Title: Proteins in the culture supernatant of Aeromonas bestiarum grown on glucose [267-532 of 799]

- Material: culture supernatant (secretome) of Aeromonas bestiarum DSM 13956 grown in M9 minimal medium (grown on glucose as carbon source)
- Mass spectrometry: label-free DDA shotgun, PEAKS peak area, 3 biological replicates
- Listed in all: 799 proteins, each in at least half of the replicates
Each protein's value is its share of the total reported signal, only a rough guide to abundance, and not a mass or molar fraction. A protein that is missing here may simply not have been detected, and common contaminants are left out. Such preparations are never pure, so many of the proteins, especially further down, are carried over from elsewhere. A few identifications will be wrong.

- Ribonucleoside-diphosphate reductase (CK910_16380) — 0.05%
- 6 7-dimethyl-8-ribityllumazine synthase (ribH) — 0.05%
- Uncharacterized protein (CK910_22400) — 0.05%
- Glucose-6-phosphate isomerase (pgi) — 0.05%
- Type VI secretion system tube protein Hcp (CK910_22735) — 0.049%
- UDP-N-acetyl-D-mannosamine dehydrogenase (CK910_19465) — 0.048%
- Argininosuccinate lyase (argH) — 0.048%
- Adenylosuccinate lyase (CK910_20995) — 0.048%
- 50S ribosomal protein L29 (rpmC) — 0.047%
- Phosphoribosylformylglycinamidine cyclo-ligase (purM) — 0.047%
- Toxin (CK910_12220) — 0.047%
- Cytochrome C biogenesis protein CcsA (CK910_10030) — 0.047%
- ADP-L-glycero-D-manno-heptose-6-epimerase (hldD) — 0.047%
- PLP-dependent aminotransferase family protein (CK910_09625) — 0.047%
- Dihydroxyacetone kinase subunit L (dhaL) — 0.046%
- Glycine cleavage system H protein (gcvH) — 0.046%
- Acetolactate synthase (CK910_00530) — 0.046%
- Acetyl-coenzyme A carboxylase carboxyl transferase subunit alpha (accA) — 0.046%
- DNA-binding protein (CK910_18755) — 0.046%
- Peptidylprolyl isomerase (CK910_17900) — 0.045%
- NAD(P) transhydrogenase subunit beta (CK910_06165) — 0.044%
- Cytosol nonspecific dipeptidase (CK910_09910) — 0.043%
- 3-isopropylmalate dehydrogenase (leuB) — 0.043%
- Phasin family protein (CK910_15965) — 0.042%
- Protein HflC (CK910_00340) — 0.042%
- Energy-dependent translational throttle protein EttA (ettA) — 0.042%
- Transcription termination/antitermination protein NusA (nusA) — 0.041%
- Long-chain fatty acid transporter (CK910_17310) — 0.04%
- Enoyl-[acyl-carrier-protein] reductase (fabV) — 0.04%
- Cytochrome d terminal oxidase subunit 1 (CK910_08840) — 0.04%
- Anti-sigma-28 factor (flgM) — 0.039%
- UPF0265 protein CK910_07005 (CK910_07005) — 0.039%
- Glutathione S-transferase (CK910_19270) — 0.039%
- Alpha-1 4 glucan phosphorylase (CK910_15915) — 0.038%
- Serine-type D-Ala-D-Ala carboxypeptidase (CK910_10745) — 0.037%
- Threonine--tRNA ligase (thrS) — 0.037%
- Amino acid ABC transporter substrate-binding protein (CK910_22010) — 0.037%
- Uridine phosphorylase (CK910_20670) — 0.037%
- META domain-containing protein (CK910_11920) — 0.037%
- Bifunctional protein HldE (hldE) — 0.036%
- Glycine zipper 2TM domain-containing protein (CK910_02225) — 0.035%
- Cell division protein FtsZ (ftsZ) — 0.035%
- DNA gyrase subunit A (gyrA) — 0.035%
- DNA-directed RNA polymerase subunit delta (CK910_01270) — 0.035%
- Protein GrpE (grpE) — 0.034%
- Proline--tRNA ligase (proS) — 0.034%
- ATP-dependent RNA helicase DeaD (deaD) — 0.034%
- Phosphoenolpyruvate carboxykinase (ATP) (pckA) — 0.034%
- Glycine--tRNA ligase beta subunit (glyS) — 0.034%
- Phenylalanine--tRNA ligase beta subunit (pheT) — 0.034%
- Leucine-responsive transcriptional regulator Lrp (CK910_15185) — 0.033%
- Tryptophan synthase alpha chain (trpA) — 0.033%
- 3-oxoacyl-[acyl-carrier-protein] reductase (fabG) — 0.033%
- Amino acid ABC transporter substrate-binding protein (CK910_04685) — 0.033%
- Thiol peroxidase (tpx) — 0.033%
- Sec translocon accessory complex subunit YajC (yajC) — 0.032%
- Two-component system response regulator ArcA (CK910_11900) — 0.032%
- Methylenetetrahydrofolate reductase (metF) — 0.032%
- Methionine--tRNA ligase (metG) — 0.032%
- Alanine dehydrogenase (ald) — 0.031%
- 2-isopropylmalate synthase (leuA) — 0.031%
- Outer membrane protein assembly factor BamA (bamA) — 0.031%
- Protein RecA (recA) — 0.03%
- Gamma-glutamyl phosphate reductase (proA) — 0.03%
- Na(+)-translocating NADH-quinone reductase subunit F (nqrF) — 0.03%
- Collagenase (CK910_02455) — 0.03%
- 50S ribosomal protein L28 (rpmB) — 0.03%
- RidA family protein (CK910_06425) — 0.03%
- Transaldolase (tal) — 0.029%
- Transcription-repair-coupling factor (mfd) — 0.029%
- Amidophosphoribosyltransferase (purF) — 0.029%
- Urocanate hydratase (hutU) — 0.028%
- Bifunctional aspartokinase/homoserine dehydrogenase (CK910_02070) — 0.028%
- Cytochrome c4 (CK910_03720) — 0.028%
- Glutamate--tRNA ligase (gltX) — 0.027%
- BON domain-containing protein (CK910_07215) — 0.027%
- ATP-dependent RNA helicase RhlB (rhlB) — 0.027%
- D-galactose-binding periplasmic protein (CK910_06060) — 0.027%
- Cysteine desulfurase IscS (iscS) — 0.027%
- Cytochrome c1 (CK910_07200) — 0.026%
- Nitrogen regulatory protein P-II (CK910_01530) — 0.026%
- ATP synthase epsilon chain (atpC) — 0.026%
- Purine nucleoside phosphorylase DeoD-type (deoD) — 0.026%
- Peptidyl-prolyl cis-trans isomerase (CK910_13440) — 0.026%
- ATP-dependent zinc metalloprotease FtsH (ftsH) — 0.026%
- Glycosyltransferase (CK910_22240) — 0.025%
- Glutamine--tRNA ligase (glnS) — 0.025%
- RNA-binding protein Hfq (hfq) — 0.025%
- Pyridoxine 5'-phosphate synthase (pdxJ) — 0.025%
- Protein HflK (hflK) — 0.024%
- ATP-dependent protease ATPase subunit HslU (hslU) — 0.024%
- cAMP-activated global transcriptional regulator CRP (CK910_00060) — 0.024%
- Glyceraldehyde-3-phosphate dehydrogenase (CK910_10235) — 0.024%
- Chaperone protein DnaJ (dnaJ) — 0.024%
- UPF0234 protein CK910_22680 (CK910_22680) — 0.024%
- Putrescine-binding periplasmic protein (CK910_05870) — 0.024%
- 3-isopropylmalate dehydratase small subunit (leuD) — 0.023%
- Uridylate kinase (pyrH) — 0.023%
- Sulfurtransferase (CK910_09650) — 0.023%
- Heat-shock protein (CK910_04635) — 0.023%
- Membrane protein insertase YidC (yidC) — 0.023%
- Superoxide dismutase (CK910_02465) — 0.023%
- Tyrosine--tRNA ligase (tyrS) — 0.022%
- Valine--tRNA ligase (valS) — 0.021%
- 3-phosphoshikimate 1-carboxyvinyltransferase (aroA) — 0.021%
- Regulator of ribonuclease activity A (rraA) — 0.021%
- Ribonuclease (CK910_00610) — 0.021%
- SPFH/Band 7/PHB domain protein (CK910_09220) — 0.021%
- Sulfate transporter subunit (CK910_01995) — 0.021%
- Acetolactate synthase (CK910_05540) — 0.021%
- Succinate dehydrogenase iron-sulfur subunit (sdhB) — 0.021%
- Inosine-5'-monophosphate dehydrogenase (guaB) — 0.021%
- Iron ABC transporter substrate-binding protein (CK910_01755) — 0.02%
- D-methionine ABC transporter ATP-binding protein (metN) — 0.02%
- Chemotaxis protein (CK910_10215) — 0.02%, detected in 2 of 3
- 4-aminobutyrate--2-oxoglutarate transaminase (gabT) — 0.02%, detected in 2 of 3
- Peptidase S8 (CK910_13780) — 0.02%
- RNA chaperone ProQ (proQ) — 0.02%, detected in 2 of 3
- Uncharacterized protein (CK910_08810) — 0.02%
- Transcription antitermination protein NusB (nusB) — 0.02%
- Acetoin utilization protein AcuB (CK910_19200) — 0.02%
- Amino acid ABC transporter substrate-binding protein (CK910_13675) — 0.019%
- Cell division coordinator CpoB (ygbF) — 0.019%
- Ribose ABC transporter substrate-binding protein RbsB (CK910_16485) — 0.019%
- Acetylornithine deacetylase (CK910_02060) — 0.019%
- N-acetyl-gamma-glutamyl-phosphate reductase (argC) — 0.019%
- Ribulose-phosphate 3-epimerase (rpe) — 0.019%
- Homoserine kinase (thrB) — 0.019%
- Peptidase M66 (CK910_00075) — 0.018%
- Aldehyde dehydrogenase (CK910_22085) — 0.018%
- 3-hydroxydecanoyl-[acyl-carrier-protein] dehydratase (fabA) — 0.018%
- Dihydroorotase (CK910_14715) — 0.018%
- Glutathione-disulfide reductase (CK910_04575) — 0.018%
- Cbb3-type cytochrome c oxidase subunit (ccoP) — 0.018%
- Probable cytosol aminopeptidase (pepA) — 0.018%
- Amino-acid acetyltransferase (argA) — 0.017%, detected in 2 of 3
- 3-ketoacyl-CoA thiolase (fadI) — 0.017%
- Hydrogenase 3 large subunit (hycE) — 0.017%, detected in 2 of 3
- Isocitrate dehydrogenase (CK910_22555) — 0.017%
- Alkene reductase (CK910_01335) — 0.017%
- ATP synthase subunit delta (atpH) — 0.017%
- Translation initiation factor IF-3 (infC) — 0.017%
- Spermidine/putrescine import ATP-binding protein PotA (potA) — 0.017%, detected in 2 of 3
- Acetyl-coenzyme A carboxylase carboxyl transferase subunit beta (accD) — 0.016%
- Type VI secretion system membrane subunit TssM (icmF) — 0.016%
- Bifunctional protein FolD (folD) — 0.016%
- D-amino acid dehydrogenase (dadA) — 0.016%
- 4-hydroxyphenylpyruvate dioxygenase (hppD) — 0.016%
- 50S ribosomal protein L33 (rpmG) — 0.016%
- UDP-glucose 6-dehydrogenase (CK910_23565) — 0.016%
- Phosphoheptose isomerase (gmhA) — 0.016%, detected in 2 of 3
- 3-ketoacyl-CoA thiolase (fadA) — 0.016%
- Glutathione S-transferase (CK910_16895) — 0.016%
- Ribosome hibernation promoting factor (CK910_07090) — 0.015%
- 2-dehydro-3-deoxyphosphooctonate aldolase (kdsA) — 0.015%
- Oligopeptide ABC transporter substrate-binding protein OppA (CK910_17975) — 0.015%
- Catalase (CK910_06580) — 0.015%
- Fatty acid oxidation complex subunit alpha FadJ (fadJ) — 0.015%, detected in 2 of 3
- 50S ribosomal protein L35 (rpmI) — 0.015%
- Acyl-coenzyme A dehydrogenase (CK910_21380) — 0.015%
- S9 family peptidase (CK910_01155) — 0.015%
- T-protein (tyrA) — 0.015%
- Oligopeptide ABC transporter substrate-binding protein OppA (CK910_08780) — 0.015%
- 4-hydroxy-4-methyl-2-oxoglutarate aldolase (CK910_11910) — 0.014%
- Beta sliding clamp (CK910_04675) — 0.014%
- RNA-binding protein (CK910_04310) — 0.014%, detected in 2 of 3
- Bifunctional protein GlmU (glmU) — 0.014%
- AMP-dependent synthetase (CK910_15330) — 0.014%
- Phosphoenolpyruvate--glycerone phosphotransferase (CK910_06520) — 0.014%
- Malonyl CoA-acyl carrier protein transacylase (fabD) — 0.014%
- Flagellin (CK910_19350) — 0.014%
- Uncharacterized protein (CK910_22715) — 0.014%
- Glutathione synthetase (gshB) — 0.014%
- Citrate synthase (CK910_16720) — 0.013%
- Malate synthase (CK910_12845) — 0.013%
- Cytochrome C (CK910_05320) — 0.013%
- Cytosine deaminase (CK910_04925) — 0.013%
- Molecular chaperone (CK910_02430) — 0.013%
- Bifunctional metallophosphatase/5'-nucleotidase (CK910_23485) — 0.013%
- Single-stranded DNA-binding protein (CK910_06920) — 0.012%
- Glycerol dehydrogenase (CK910_15990) — 0.012%
- Phospho-2-dehydro-3-deoxyheptonate aldolase (CK910_13555) — 0.012%, detected in 2 of 3
- Bifunctional chorismate mutase/prephenate dehydratase (pheA) — 0.012%
- NADH-quinone oxidoreductase (CK910_18970) — 0.012%
- 3-methyl-2-oxobutanoate hydroxymethyltransferase (panB) — 0.012%, detected in 2 of 3
- 2-hydroxyacid dehydrogenase (CK910_05830) — 0.012%
- Type II secretion system core protein G (gspG) — 0.012%
- Protein translocase subunit SecD (secD) — 0.012%
- Outer membrane protein assembly factor BamC (bamC) — 0.012%
- Uncharacterized protein (CK910_13810) — 0.012%
- Peptide chain release factor 2 (prfB) — 0.012%
- Molybdate ABC transporter substrate-binding protein (modA) — 0.012%
- ATP-dependent protease subunit HslV (hslV) — 0.011%
- Ribosome-recycling factor (frr) — 0.011%
- Chemotaxis protein CheY (CK910_21155) — 0.011%
- Homoserine O-succinyltransferase (metAS) — 0.011%
- Glycogen synthase (glgA) — 0.011%
- 50S ribosomal protein L3 glutamine methyltransferase (prmB) — 0.011%
- Uncharacterized protein (CK910_09715) — 0.011%
- C4-dicarboxylate ABC transporter substrate-binding protein (CK910_03305) — 0.011%
- UDP-N-acetylglucosamine 1-carboxyvinyltransferase (murA) — 0.011%, detected in 2 of 3
- Ubiquinol-cytochrome c reductase iron-sulfur subunit (petA) — 0.011%
- 5'-methylthioadenosine/S-adenosylhomocysteine nucleosidase (mtnN) — 0.011%
- N-succinylarginine dihydrolase (astB) — 0.011%
- Phage shock protein PspA (pspA) — 0.011%
- Phosphoglucosamine mutase (glmM) — 0.011%
- Thioredoxin reductase (trxB) — 0.011%
- GrxA family glutaredoxin (CK910_14595) — 0.011%, detected in 2 of 3
- FAD-dependent oxidoreductase (CK910_14805) — 0.011%
- Ferric uptake regulation protein (fur) — 0.01%
- Short chain dehydrogenase (CK910_16675) — 0.01%
- Xaa-Pro dipeptidase (pepQ) — 0.01%, detected in 2 of 3
- Glyoxalase (CK910_04060) — 0.01%
- Methyl-accepting chemotaxis protein (CK910_06140) — 0.01%
- Aspartate carbamoyltransferase regulatory chain (pyrI) — 0.01%
- DUF2750 domain-containing protein (CK910_18215) — 0.01%
- Ribosome-binding ATPase YchF (ychF) — 0.01%
- Arginine ABC transporter ATP-binding protein ArtP (CK910_01730) — 0.0099%
- Na(+)-translocating NADH-quinone reductase subunit C (nqrC) — 0.0099%
- TIGR00153 family protein (CK910_07915) — 0.0099%
- Protein translocase subunit SecY (secY) — 0.0097%
- Arylesterase (CK910_09600) — 0.0096%
- RNA polymerase sigma factor RpoD (rpoD) — 0.0095%, detected in 2 of 3
- UPF0145 protein CK910_14825 (CK910_14825) — 0.0095%
- Phosphatidylcholine-sterol acyltransferase (CK910_07810) — 0.0094%
- Flagellar hook-associated protein 3 (flgL) — 0.0093%
- Glutamate-1-semialdehyde 2 1-aminomutase (hemL) — 0.0092%
- Uncharacterized protein (CK910_12830) — 0.0092%
- SRPBCC domain-containing protein (CK910_12065) — 0.0091%, detected in 2 of 3
- N-succinylglutamate 5-semialdehyde dehydrogenase (astD) — 0.009%, detected in 2 of 3
- Aspartate carbamoyltransferase (pyrB) — 0.009%
- NADP-dependent 3-hydroxy acid dehydrogenase (CK910_02535) — 0.0089%, detected in 2 of 3
- Uncharacterized protein (CK910_13740) — 0.0088%
- Heme biosynthesis operon protein HemX (CK910_02700) — 0.0087%, detected in 2 of 3
- Cell division topological specificity factor (minE) — 0.0087%
- Uncharacterized protein (CK910_10800) — 0.0087%
- ATP-dependent Clp protease ATP-binding subunit ClpX (clpX) — 0.0087%
- 30S ribosomal protein S15 (rpsO) — 0.0086%
- Cation acetate symporter (actP) — 0.0085%
- Chemotaxis protein (CK910_15730) — 0.0084%, detected in 2 of 3
- Chaperone SurA (surA) — 0.0084%, detected in 2 of 3
- NADH-quinone oxidoreductase subunit B (nuoB) — 0.0083%
- Sulfate adenylyltransferase subunit 1 (cysN) — 0.0083%, detected in 2 of 3
- Glycerol-3-phosphate dehydrogenase (CK910_19675) — 0.0083%, detected in 2 of 3
- Thiamine-binding periplasmic protein (CK910_00595) — 0.0082%, detected in 2 of 3
- Nucleoside diphosphate kinase regulator (CK910_12955) — 0.0082%
- Cysteine--tRNA ligase (cysS) — 0.0081%
- Oligopeptidase A (CK910_04980) — 0.0081%, detected in 2 of 3
- UPF0227 protein CK910_14800 (CK910_14800) — 0.0081%
- Threonine synthase (CK910_01160) — 0.0081%, detected in 2 of 3
- Cell division protein FtsA (ftsA) — 0.008%
- Carbonate dehydratase (CK910_01255) — 0.008%
- OmpA-like domain-containing protein (CK910_15310) — 0.0079%
- LLM class flavin-dependent oxidoreductase (CK910_00285) — 0.0079%, detected in 2 of 3
- Tryptophan--tRNA ligase (trpS) — 0.0078%
- Uncharacterized protein (CK910_22655) — 0.0078%
- 50S ribosomal protein L32 (rpmF) — 0.0077%
- Iron-sulfur cluster carrier protein (CK910_16885) — 0.0076%
- Chemotaxis protein CheW (CK910_21115) — 0.0076%, detected in 2 of 3
- Aminopeptidase PepB (CK910_19095) — 0.0074%, detected in 2 of 3
- Histidine--tRNA ligase (hisS) — 0.0074%
- 2-amino-3-ketobutyrate coenzyme A ligase (kbl) — 0.0074%
- Ecotin (CK910_19645) — 0.0073%
- NAD-dependent malic enzyme (maeA) — 0.0073%
- Chitinase (CK910_00070) — 0.0071%
- Cytochrome-c oxidase cbb3-type subunit II (ccoO) — 0.0071%